Caenorhabditis elegans ANK_REP_REGION domain-containing protein (CELE_F26F4.12) [Q95QI6]

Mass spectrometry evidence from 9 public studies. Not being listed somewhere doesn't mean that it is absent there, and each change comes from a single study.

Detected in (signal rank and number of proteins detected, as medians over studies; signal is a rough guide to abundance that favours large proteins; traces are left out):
  whole organism; #1600 of 4800 (2 studies, 1300 to 1800)
  whole body; #2500 of 5100 (3 studies, 2500 to 2700)
  young adult; #3000 of 5200 (2 studies, 3000 to 3100)
  whole animal; #3000 of 4300 (1 study)

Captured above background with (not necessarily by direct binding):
  Sip1 pull-down vs pre-immune serum control, at 37 °C — antiserum co-immunoprecipitations from lysate of mixed-stage Caenorhabditis elegans worms — quantified only in Sip1 37 °C (n=3)
  Hsp16.2 pull-down vs pre-immune serum control, at 37 °C — antiserum co-immunoprecipitations from lysate of mixed-stage Caenorhabditis elegans worms — quantified only in Hsp16.2 37 °C (n=3)